**Large ribosomal subunit protein eL19 (rpl19), Danio rerio**

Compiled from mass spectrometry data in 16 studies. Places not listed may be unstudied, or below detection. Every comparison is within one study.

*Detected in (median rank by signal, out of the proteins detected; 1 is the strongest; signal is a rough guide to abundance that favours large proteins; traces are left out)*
endothelial cells — #86 of 2000 (1 study)
embryo — #240 of 3800 (3 studies, 160 to 330)
PAC2 cells — #350 of 6400 (1 study)
liver — #350 of 5200 (1 study)
larval trunk — #400 of 5700 (1 study)
brain — #280 of 800 (1 study)
ventricle — #750 of 5000 (1 study)
atrium — #930 of 5300 (1 study)
eye — #820 of 2700 (1 study)
larva — #590 of 1300 (3 studies, 230 to 790)
heart — #650 of 1200 (1 study)
sperm — #1500 of 4700 (1 study)

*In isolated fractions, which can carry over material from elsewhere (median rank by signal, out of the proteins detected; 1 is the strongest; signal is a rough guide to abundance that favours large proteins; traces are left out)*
lens, cortex — #49 of 1600 (1 study)
lens, nucleus — #76 of 1500 (1 study)